# Homo sapiens EIF3J – Eukaryotic translation initiation factor 3 subunit J (entries 1 to 251 of 1005)

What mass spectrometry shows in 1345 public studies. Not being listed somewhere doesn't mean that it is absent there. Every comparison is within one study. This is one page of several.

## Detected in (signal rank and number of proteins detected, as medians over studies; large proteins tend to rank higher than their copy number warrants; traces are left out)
H1792 cells  #160 of 2900 (1 study)
lymphoma cell lines  #300 of 9100 (1 study)
MFM223 and MDA-MB-231 cells  #280 of 6900 (1 study)
HGEK-16 gingival keratinocytes (Homo sapiens with Aggregatibacter aphrophilus)  #240 of 3300 (1 study)
KM12C cells  #360 of 6800 (1 study)
telencephalic organoids  #340 of 5900 (1 study)
KM12SM cells  #380 of 6700 (1 study)
HEK293 Flp-In cells  #430 of 8400 (1 study)
SQ20B cells  #270 of 3200 (1 study)
imBMEP-A cells  #280 of 3500 (1 study)
EBC-1 cells  #330 of 5000 (2 studies, 270 to 400)
PSN1 cells  #470 of 8900 (1 study)
HGEK-16 gingival keratinocytes  #280 of 3100 (1 study)
Mono-Mac-6 cells  #390 of 6000 (1 study)
HGEK-16 gingival keratinocytes (Homo sapiens with Aggregatibacter actinomycetemcomitans)  #300 of 3300 (1 study)
MCF7 and T47D cells  #460 of 7400 (1 study)
SGBS preadipocytes  #270 of 2600 (1 study)
MDA-MB-436 cells  #220 of 1600 (1 study)
H1688 cells  #250 of 2200 (1 study)
SiHa cells (Homo sapiens with Human papillomavirus type 16)  #340 of 3900 (1 study)
HGEK-16 gingival keratinocytes (Homo sapiens with Aggregatibacter aphrophilus with Aggregatibacter actinomycetemcomitans)  #320 of 3300 (1 study)
OPM-2 cells  #500 of 8100 (1 study)
MM6 cells  #430 of 5900 (1 study)
ABC-1 cells  #320 of 3300 (1 study)
HCT-15 cells  #440 of 5900 (2 studies, 340 to 530)
LP-1 cells  #520 of 8100 (1 study)
OCI-Ly1 cells  #520 of 7900 (1 study)
AC16 cells  #470 of 6500 (2 studies, 340 to 610)
PLB-985 cells  #460 of 5900 (1 study)
Flp-In 293 cells  #530 of 7700 (1 study)
ML-2 cells  #460 of 5800 (1 study)
HEK293A cells  #400 of 4400 (1 study)
LS1034 cells  #540 of 7900 (1 study)
U937 cells  #470 of 5800 (5 studies, 370 to 790)
HEL92.1.7 cells  #480 of 5800 (1 study)
KMS-34 cells  #430 of 4700 (1 study)
SNU-C5 cells (Homo sapiens with Escherichia coli)  #600 of 9100 (1 study)
SKM-1 cells  #500 of 6000 (1 study)
Mast97 cells  #610 of 8700 (1 study)
SNU-C5 cells  #580 of 8000 (1 study)
KG-1 cells  #510 of 6000 (1 study)
JSQ-3 cells  #380 of 3300 (1 study)
UT-7 cells  #510 of 5900 (1 study)
OCI-AML5 cells  #520 of 5900 (1 study)
ME-1 cells  #520 of 5800 (1 study)
HT-29 cells  #580 of 7100 (6 studies, 300 to 2100)
PANC-1 and stellate cell co-culture  #320 of 2200 (1 study)
K562 cells  #530 of 5900 (23 studies, middle half 350 to 640)
OVCAR-3 cells  #590 of 7300 (3 studies, 470 to 1700)
IMR-90 cells  #600 of 7500 (1 study)
SK-MEL-147 cells  #630 of 8000 (1 study)
neural stem cells  #640 of 8400 (2 studies, 340 to 950)
RD cells (Homo sapiens with Enterovirus A71)  #360 of 2600 (1 study)
PL-21 cells  #540 of 5700 (1 study)
KM12L4a cells  #540 of 5600 (1 study)
SEM cells  #650 of 8100 (1 study)
H460 cells  #500 of 4800 (2 studies, 340 to 650)
JeKo-1 cells  #530 of 5500 (1 study)
RS4;11 cells  #550 of 5800 (1 study)
BLM cells  #640 of 7700 (1 study)
KG-1a cells  #560 of 6000 (1 study)
MV4-11 cells  #600 of 6700 (5 studies, 420 to 1700)
iPSC-derived astrocytes (Homo sapiens with JC polyomavirus)  #650 of 7600 (1 study)
cultured breast cell line  #620 of 6900 (1 study)
HLE-B3 cells  #520 of 4600 (1 study)
MAST109 cells  #720 of 8700 (1 study)
NIH:OVCAR-3 cells  #540 of 4900 (1 study)
GAMG cells  #650 of 7000 (2 studies, 550 to 750)
hematopoietic stem cells  #460 of 3500 (1 study)
reticulocytes  #270 of 1200 (1 study)
LS180 cells  #820 of 11000 (1 study)
leukemic stem/progenitor cells  #700 of 7800 (1 study)
SET-2 cells  #620 of 5900 (1 study)
cholangiocytes  #690 of 7500 (1 study)
trophectoderm-like cells  #750 of 8600 (1 study)
SCC61 cells  #460 of 3300 (1 study)
EOL-1 cells  #620 of 5900 (1 study)
143B cells  #550 of 4500 (1 study)
MM.1S cells  #610 of 5600 (8 studies, middle half 510 to 680)
RC-K8 cells  #720 of 7800 (1 study)
JJN-3 cells  #760 of 8400 (1 study)
A549-hACE2 cells (Homo sapiens with Severe acute respiratory syndrome coronavirus 2)  #690 of 6700 (1 study)
HK-2 cells (Homo sapiens with Severe acute respiratory syndrome coronavirus 2)  #560 of 4300 (1 study)
MOLM-13 cells  #590 of 4800 (4 studies, 390 to 1300)
ERα-CALUX cells  #580 of 4700 (1 study)
KCNR cells  #800 of 8700 (1 study)
aortic smooth muscle cells  #630 of 5300 (1 study)
WM239A cells  #740 of 7200 (1 study)
HMEC-1 cells  #500 of 3300 (1 study)
NT2 cells  #680 of 6100 (2 studies, 430 to 940)
H1299 cells  #750 of 7300 (3 studies, 500 to 820)
Panc-1 cells  #660 of 5600 (8 studies, middle half 410 to 770)
Ewing sarcoma cells  #760 of 7300 (1 study)
OV81.2 cells  #760 of 7200 (1 study)
Jurkat cells  #670 of 5600 (19 studies, middle half 540 to 880)
HFFF2 cells (Homo sapiens with Human betaherpesvirus 5)  #740 of 6800 (1 study)
OCI-AML2 cells  #700 of 6100 (1 study)
SeAx cells  #530 of 3500 (1 study)
OE19 cells  #510 of 3200 (1 study)
A549-hACE2 cells  #740 of 6700 (1 study)
iPSC-derived neuronal cells  #800 of 7600 (1 study)
SCC13 cells  #600 of 4400 (1 study)
T24 cells  #500 of 3000 (3 studies, 190 to 1100)
HFFF2 cells  #750 of 6700 (1 study)
buccal epithelial cells  #190 of 440 (1 study)
mobilized peripheral blood CD34+ cells  #830 of 8300 (1 study)
Ramos cells  #620 of 4500 (5 studies, 510 to 790)
HEK293T cells (Homo sapiens with Severe acute respiratory syndrome coronavirus 2)  #660 of 5200 (1 study)
GP2d cells  #720 of 6200 (1 study)
RT-112 cells  #470 of 2600 (2 studies, 250 to 690)
U1 cells (Homo sapiens with Human immunodeficiency virus 1)  #740 of 6400 (1 study)
BeWo b30 cells  #590 of 4000 (1 study)
A375 cells  #690 of 5500 (15 studies, middle half 540 to 890)
SIG-M5 cells  #730 of 5800 (1 study)
NALM-6 cells  #860 of 8100 (1 study)
naive pluripotent stem cells  #630 of 4300 (1 study)
BT-474 cells  #730 of 5800 (4 studies, 660 to 1200)
Ewing sarcoma xenograft tumors (Homo sapiens with Mus musculus)  #720 of 5600 (1 study)
RPMI-8226 cells  #760 of 6200 (2 studies, 740 to 770)
SK-N-BE(2) cells  #780 of 6600 (2 studies, 770 to 790)
Caco-2 cells (Homo sapiens with Severe acute respiratory syndrome coronavirus 2)  #690 of 5100 (4 studies, 460 to 930)
A431 cells  #760 of 6200 (4 studies, 620 to 1400)
SKOV3-IP1 cells  #770 of 6300 (1 study)
Panc 10.05 cells  #720 of 5500 (1 study)
TEX cells  #800 of 6800 (1 study)
A1847 cells  #660 of 4400 (1 study)
cultured cancer cells  #910 of 8300 (1 study)
AMO-1 cells  #630 of 3900 (2 studies, 490 to 760)
KM12 cells  #740 of 5500 (2 studies, 540 to 960)
SD-1 cells  #760 of 5700 (1 study)
T2 cells  #690 of 4700 (1 study)
U2OS cells  #710 of 5000 (19 studies, middle half 510 to 1400)
MEL202 R625G-DEG cells  #900 of 7900 (1 study)
Kasumi-1 cells  #730 of 5000 (2 studies, 580 to 880)
fibroblasts (Homo sapiens with Human betaherpesvirus 5)  #850 of 6900 (1 study)
SK-BR-3 cells  #770 of 5600 (3 studies, 400 to 780)
mature monocyte-derived dendritic cells (Homo sapiens with human herpesvirus 1)  #630 of 3800 (1 study)
HAP1 cells  #870 of 7000 (12 studies, middle half 800 to 1400)
epidermis of skin equivalent  #630 of 3700 (1 study)
SW620 cells  #740 of 5000 (6 studies, 230 to 1200)
SW480 cells  #840 of 6500 (9 studies, middle half 480 to 910)
HEL cells  #770 of 5500 (1 study)
THP-1 macrophages (Homo sapiens with Vaccinia virus)  #890 of 7200 (1 study)
OCI-AML3 cells  #740 of 5100 (2 studies, 690 to 800)
iPSC-derived myoblasts  #800 of 5700 (1 study)
MIA PaCa-2 cells  #760 of 5200 (12 studies, middle half 690 to 990)
T47D cells  #730 of 4800 (7 studies, 400 to 1700)
DAOY cells  #820 of 5900 (2 studies, 750 to 900)
A431/CCKBR cells  #630 of 3500 (1 study)
head and neck squamous cell carcinoma tumor  #1000 of 9200 (1 study)
IGROV1 cells  #770 of 5200 (1 study)
A549 cells (Homo sapiens with Influenza A virus)  #900 of 7100 (4 studies, 450 to 1900)
THP-1 cells (Homo sapiens with Semliki Forest virus)  #750 of 4900 (1 study)
MCF7-TR cells  #390 of 1300 (1 study)
MEG-01 cells  #930 of 7300 (2 studies, 700 to 1200)
peripheral blood mononuclear cells  #840 of 5900 (5 studies, 350 to 1000)
1321N1 cells  #1100 of 11000 (1 study)
fibroblasts (Homo sapiens with human cytomegalovirus)  #890 of 6600 (1 study)
HUVEC  #850 of 6000 (7 studies, 540 to 2600)
BEAS-2B cells  #790 of 5100 (2 studies, 600 to 970)
mature monocyte-derived dendritic cells (Homo sapiens with human herpesvirus 2)  #680 of 3800 (1 study)
T cells  #670 of 3700 (7 studies, 540 to 2100)
Ishikawa cells  #810 of 5400 (2 studies, 620 to 990)
SK-N-BE(2) cells (Homo sapiens with Human alphaherpesvirus 3)  #820 of 5600 (1 study)
soleus muscle  #750 of 4700 (2 studies, 700 to 800)
A375R cells  #830 of 5600 (1 study)
mammary epithelial and breast cancer cell lines  #720 of 4300 (1 study)
RERF-LC-KJ cells  #630 of 3300 (1 study)
T-ALL cells  #960 of 7500 (1 study)
glioma stem cells  #930 of 7000 (3 studies, 580 to 1400)
DLD-1 cells  #690 of 3800 (9 studies, middle half 640 to 750)
SNU-423 cells  #910 of 6600 (1 study)
A2780 cells  #960 of 7300 (3 studies, 840 to 1000)
451Lu cells  #710 of 4000 (1 study)
dermal lymphatic endothelial cells  #770 of 4600 (1 study)
mature monocyte-derived dendritic cells  #690 of 3800 (1 study)
monocytes  #620 of 3000 (3 studies, 580 to 1200)
MCF10A cells  #760 of 4500 (10 studies, middle half 680 to 930)
VCaP cells  #900 of 6300 (2 studies, 790 to 1000)
NCI-H929 cells  #1100 of 8500 (1 study)
HepG2 cells  #890 of 6000 (20 studies, middle half 630 to 1000)
SUP-T1 cells  #600 of 2700 (2 studies, 510 to 690)
SH-SY5Y cells  #970 of 7100 (16 studies, middle half 780 to 1300)
monocyte-derived mature dendritic cells (Homo sapiens with Human alphaherpesvirus 1)  #720 of 3900 (1 study)
Hep3B2.1-7 cells  #940 of 6600 (1 study)
iPSC-derived midbrain dopaminergic neurons  #960 of 6800 (2 studies, 780 to 1100)
LNCaP cells  #900 of 6000 (7 studies, 550 to 1800)
SW1990 cells  #970 of 7000 (1 study)
cancer cell lines  #970 of 6900 (2 studies, 710 to 1200)
kidney tubular epithelial cells  #1100 of 9200 (1 study)
JHOC-5 cells  #980 of 6900 (2 studies, 940 to 1000)
THP-1 macrophages  #740 of 4000 (10 studies, middle half 620 to 800)
podocytes  #630 of 2900 (1 study)
AC16 cells (Homo sapiens with Severe acute respiratory syndrome coronavirus 2)  #780 of 4400 (1 study)
MOLT-4 cells  #880 of 5600 (2 studies, 770 to 990)
MDA-MB-231-LM2 cells  #880 of 5600 (1 study)
urothelial cells  #1000 of 7500 (1 study)
bone marrow plasma cells  #830 of 4900 (2 studies, 550 to 1100)
HaCaT cells (Homo sapiens with Human alphaherpesvirus 1)  #900 of 5800 (1 study)
HPB-ALL cells  #680 of 3200 (1 study)
A549 cells  #940 of 6200 (30 studies, middle half 780 to 1200)
iPSC-derived neural cells  #1100 of 8300 (1 study)
esophageal epithelium  #600 of 2500 (1 study)
SaOS-2 cells  #890 of 5400 (2 studies, 690 to 1100)
PC-3 cells  #920 of 5800 (10 studies, middle half 810 to 1000)
SNU-387 cells  #970 of 6300 (2 studies, 920 to 1000)
iPSC-derived retinal pigment epithelium  #1100 of 7600 (1 study)
HFFF-TERT fibroblasts  #1000 of 6900 (2 studies, 970 to 1100)
HFFF-TERT fibroblasts (Homo sapiens with Vaccinia virus)  #1000 of 6900 (2 studies, 960 to 1100)
SUM159PT cells  #910 of 5600 (5 studies, 380 to 2900)
HaCaT cells  #570 of 2200 (10 studies, middle half 440 to 700)
SK-OV-3 cells  #760 of 3900 (5 studies, 210 to 1300)
THP-1 cells  #810 of 4400 (18 studies, middle half 690 to 1200)
exocrine pancreas  #930 of 5800 (2 studies, 550 to 1300)
LM3 cells  #890 of 5300 (1 study)
urothelial cells (Homo sapiens with BK polyomavirus)  #1100 of 7500 (1 study)
HD-MB03 cells  #810 of 4300 (2 studies, 660 to 950)
C1R cells  #580 of 2200 (1 study)
CaOV3 cells  #870 of 5000 (1 study)
monocyte-derived mature dendritic cells (Homo sapiens with Human alphaherpesvirus 2)  #770 of 3900 (1 study)
limbal epithelial stem cells  #790 of 4100 (1 study)
H1944 cells  #640 of 2700 (1 study)
SW480 and SW620 cells  #750 of 3700 (1 study)
U251 cells  #910 of 5400 (3 studies, 680 to 1100)
trophoblast stem cells  #900 of 5200 (2 studies, 690 to 1100)
A549 cells (Homo sapiens with Simian adenovirus Y25 with Severe acute respiratory syndrome coronavirus 2)  #1000 of 6400 (1 study)
293T cells (Homo sapiens with Severe acute respiratory syndrome coronavirus 2)  #1100 of 7600 (1 study)
LPS141 cells  #1000 of 6600 (1 study)
HMC3 cells  #1100 of 8100 (2 studies, 1100 to 1200)
MelJuSo cells  #890 of 5000 (2 studies, 890 to 900)
meibomian gland carcinoma cells  #770 of 3800 (1 study)
embryonic stem cells  #1100 of 7200 (5 studies, 440 to 1900)
HEK293 cells  #930 of 5400 (53 studies, middle half 740 to 1200)
NB1 cells  #1200 of 8300 (2 studies, 550 to 1800)
U-87 MG cells  #910 of 5200 (4 studies, 690 to 1800)
HUVEC-CS cells  #980 of 5900 (1 study)
T-REx-293 cells  #1100 of 7100 (2 studies, 740 to 1400)
melanoma tumor  #670 of 2700 (1 study)
neural progenitor cells  #1000 of 6500 (4 studies, 650 to 1100)
DU145 cells  #1000 of 6200 (2 studies, 980 to 1000)
KURAMOCHI cells  #920 of 5100 (1 study)
BT40 cells  #880 of 4600 (1 study)
LUHMES cells  #890 of 4700 (2 studies, 680 to 1100)
K029A cells  #1100 of 6600 (1 study)
monocyte-derived mature dendritic cells  #810 of 3900 (1 study)
gastric cancer cell lines  #1100 of 7500 (1 study)
embryo  #450 of 1200 (1 study)
prostate cancer cells  #1100 of 7100 (3 studies, 300 to 2000)
intestine  #610 of 2200 (1 study)
Flp-In T-REx 293 cells  #1200 of 8300 (1 study)
PL45 cells  #660 of 2500 (1 study)